# Proteins co-purifying with HA-tagged Gid11 from ethanol-grown yeast

Gid11 (encoded by YLR149C) is a putative substrate receptor of the yeast GID ubiquitin ligase that is produced when cells switch from glucose to ethanol. HA-tagged Gid11 was immunoprecipitated with anti-HA antibodies from ethanol-grown cells and compared with the same pull-down from untagged cells. Proteins enriched with the bait are candidate partners, including core ligase subunits and possible substrates.

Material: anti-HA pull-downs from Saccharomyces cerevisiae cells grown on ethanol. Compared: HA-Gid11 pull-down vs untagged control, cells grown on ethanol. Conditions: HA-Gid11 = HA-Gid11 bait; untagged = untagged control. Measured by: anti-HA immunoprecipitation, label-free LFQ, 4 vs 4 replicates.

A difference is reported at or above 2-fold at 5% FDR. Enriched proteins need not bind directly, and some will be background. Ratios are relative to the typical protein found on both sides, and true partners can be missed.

Of 890 proteins compared, 33 were enriched.

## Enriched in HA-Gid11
{"gene": "YLR149C", "accession": "Q99296", "fold": "3300-fold", "replicates agreeing": "4/4"}
{"gene": "CCT7", "accession": "P42943", "fold": "78-fold", "replicates agreeing": "4/4"}
{"gene": "GID8", "accession": "P40208", "fold": "60-fold", "replicates agreeing": "4/4"}
{"gene": "ACH1", "accession": "P32316", "fold": "51-fold", "replicates agreeing": "4/4"}
{"gene": "CCT2", "accession": "P39076", "fold": "13-fold", "replicates agreeing": "4/4"}
{"gene": "HSP60", "accession": "P19882", "fold": "7.2-fold", "replicates agreeing": "4/4"}
{"gene": "CCT6", "accession": "P39079", "fold": "4.4-fold", "replicates agreeing": "4/4"}
{"gene": "ICL1", "accession": "P28240", "fold": "4.3-fold", "replicates agreeing": "4/4"}
{"gene": "STH1", "accession": "P32597", "fold": "4.3-fold", "replicates agreeing": "3/3"}
{"gene": "CCT5", "accession": "P40413", "fold": "3.8-fold", "replicates agreeing": "4/4"}
{"gene": "CCT4", "accession": "P39078", "fold": "3.5-fold", "replicates agreeing": "4/4"}
{"gene": "TCP1", "accession": "P12612", "fold": "3.4-fold", "replicates agreeing": "4/4"}
{"gene": "CCT3", "accession": "P39077", "fold": "3.1-fold", "replicates agreeing": "4/4"}
{"gene": "CAT2", "accession": "P32796", "fold": "2.9-fold", "replicates agreeing": "4/4"}
{"gene": "CCT8", "accession": "P47079", "fold": "2.8-fold", "replicates agreeing": "4/4"}
{"gene": "IML1", "accession": "P47170", "fold": "2.7-fold", "replicates agreeing": "4/4"}
{"gene": "BMH2", "accession": "P34730", "fold": "2.6-fold", "replicates agreeing": "4/4"}
{"gene": "ACS1", "accession": "Q01574", "fold": "2.4-fold", "replicates agreeing": "4/4"}
{"gene": "HSP42", "accession": "Q12329", "fold": "2.4-fold", "replicates agreeing": "4/4"}
{"gene": "CHA1", "accession": "P25379", "fold": "2.3-fold", "replicates agreeing": "4/4"}
{"gene": "MLS1", "accession": "P30952", "fold": "2.3-fold", "replicates agreeing": "4/4"}
{"gene": "UTP9", "accession": "P38882", "fold": "2.2-fold", "replicates agreeing": "4/4"}
{"gene": "DBP6", "accession": "P53734", "fold": "2.1-fold", "replicates agreeing": "4/4"}
{"gene": "PCK1", "accession": "P10963", "fold": "2.1-fold", "replicates agreeing": "4/4"}
{"gene": "LSB1", "accession": "P53281", "fold": "2.1-fold", "replicates agreeing": "3/3"}
{"gene": "SRP40", "accession": "P32583", "fold": "2.1-fold", "replicates agreeing": "4/4"}
{"gene": "YAT1", "accession": "P80235", "fold": "2-fold", "replicates agreeing": "4/4"}
{"gene": "ATP2", "accession": "P00830", "fold": "2-fold", "replicates agreeing": "4/4"}

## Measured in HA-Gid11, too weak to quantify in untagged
{"symbol": "GID7", "accession": "P25569", "replicates detected": "4/4"}
{"symbol": "VID30", "accession": "P53076", "replicates detected": "4/4"}
{"symbol": "VID28", "accession": "P40547", "replicates detected": "4/4"}
{"symbol": "FYV10", "accession": "P40492", "replicates detected": "4/4"}
{"symbol": "RMD5", "accession": "Q12508", "replicates detected": "4/4"}

Every core GID subunit co-purifies with the bait: Gid1 (VID30), Gid5 (VID28), Gid7, Gid8, Gid9 (FYV10) and the RING subunit RMD5, supporting assembly of Gid11 onto the core complex. Subunits of the CCT chaperonin, which folds many newly made proteins, are also enriched, as are several ethanol-induced metabolic enzymes such as acetyl-CoA hydrolase and isocitrate lyase.